Complement component C9 (C9), Sus scrofa

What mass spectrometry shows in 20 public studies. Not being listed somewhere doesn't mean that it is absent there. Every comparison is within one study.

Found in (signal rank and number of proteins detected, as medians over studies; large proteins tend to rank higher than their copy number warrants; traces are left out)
- blood plasma | no. 56 of 1000 (1 study)
- cerebrospinal fluid | no. 91 of 740 (1 study)
- blood serum | no. 84 of 320 (1 study)
- small intestine submucosa | no. 400 of 1300 (1 study)
- lung | no. 1200 of 6100 (1 study)
- ileum | no. 900 of 3300 (1 study)
- pituitary gland | no. 1300 of 6400 (1 study)
- granulosa cells | no. 1100 of 4300 (1 study)
- proximal colon | no. 1200 of 3500 (1 study)
- breast | no. 970 of 2200 (1 study)
- skeletal muscle | no. 1200 of 3000 (1 study)
- cecum | no. 1400 of 3500 (1 study)
- lung upper lobe | no. 1300 of 2900 (1 study)
- right atrium | no. 1700 of 5200 (1 study)
- distal colon | no. 1400 of 3200 (1 study)
- vocal fold | no. 990 of 1600 (1 study)
- lung lower lobe | no. 1400 of 3200 (1 study)
- left atrium | no. 1900 of 5200 (1 study)
- lung | no. 1800 of 4600 (1 study)
- endometrium | no. 2100 of 5100 (1 study)
- liver | no. 2300 of 5600 (1 study)
- left ventricle | no. 2200 of 5000 (1 study)
- right ventricle | no. 2200 of 5000 (1 study)
- longissimus dorsi muscle | no. 2300 of 5100 (1 study)
- duodenum | no. 2100 of 3500 (1 study)
- pancreas | no. 3000 of 6500 (2 studies, 2800 to 3200)

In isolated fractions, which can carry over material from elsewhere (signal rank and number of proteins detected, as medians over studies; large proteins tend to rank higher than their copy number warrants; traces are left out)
- blood plasma, depleted of abundant proteins | no. 100 of 1100 (1 study)
- blood serum, depleted of abundant proteins | no. 92 of 390 (1 study)

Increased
- longissimus dorsi muscle of large-body Lijiang pigs; 6 months vs 0 months old, large-body Lijiang pigs: 1.9x (n=3)